## Edem2, alpha-1,2-Mannosidase in Drosophila melanogaster

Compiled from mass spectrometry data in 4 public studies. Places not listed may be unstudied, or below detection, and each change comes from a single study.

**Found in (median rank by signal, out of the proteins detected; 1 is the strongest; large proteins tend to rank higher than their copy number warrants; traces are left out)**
- prepupa — #1500 of 6900 (1 study)
- larva — #2100 of 5100 (2 studies, 1300 to 3000)
- S2R+ cells — #2600 of 4200 (1 study)

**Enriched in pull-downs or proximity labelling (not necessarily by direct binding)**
- NeutrAvidin pull-downs of biotinylated proteins from fat body of Drosophila melanogaster larvae 6 h after wing imaginal disc ablation; Golgi Mgat2-TurboID vs cytosolic V5-TurboID labeling: 17-fold (n=3)
- NeutrAvidin pull-downs of biotinylated proteins from fat body of Drosophila melanogaster larvae 6 h after wing imaginal disc ablation; ER BirA*G3-ER vs cytosolic V5-TurboID labeling: 8.1-fold (n=3)
- NeutrAvidin pull-downs of biotinylated proteins from fat body of Drosophila melanogaster larvae 6 h after wing imaginal disc ablation; Golgi Mgat2-TurboID vs lacZ without TurboID: 9.2-fold (n=3)
- NeutrAvidin pull-downs of biotinylated proteins from fat body of Drosophila melanogaster larvae 0 h after wing imaginal disc ablation; Golgi Mgat2-TurboID vs cytosolic V5-TurboID labeling: 26-fold (n=3); this study has 4 more such comparisons